# Mus musculus Sfrp2 – Secreted frizzled-related protein 2

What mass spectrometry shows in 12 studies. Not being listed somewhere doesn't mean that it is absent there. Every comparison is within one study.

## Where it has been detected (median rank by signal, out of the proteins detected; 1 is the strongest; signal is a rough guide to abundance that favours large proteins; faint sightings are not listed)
embryo head [rank 2700 of 7400 (1 study)]
kidney glomerulus [rank 3300 of 8800 (1 study)]
thoracic aorta [rank 3400 of 7900 (1 study)]
cardiac outflow tract [rank 3500 of 6200 (1 study)]
embryonic fibroblasts [rank 4300 of 8200 (3 studies, 2600 to 4700)]
glomeruli [rank 6600 of 9700 (1 study)]

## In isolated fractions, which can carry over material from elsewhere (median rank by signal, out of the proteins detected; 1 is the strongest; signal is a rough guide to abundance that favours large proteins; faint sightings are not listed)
reprogrammed hepatocytes, culture medium [rank 100 of 1700 (1 study)]

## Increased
microgravity vs artificial 1 g, both during spaceflight [femoral diaphysis of C57BL/6J mice flown on the International Space Station]: 2-fold (n=5)
32 °C vs 37 °C, both in 350 mOsm/l medium [quiescent primary lung fibroblasts from mice, grown to confluence in culture]: 4.1-fold (n=2)

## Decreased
spared nerve injury vs sham surgery, 7 days after [sciatic nerve of 12-week-old male mice]: 2.6-fold (n=6)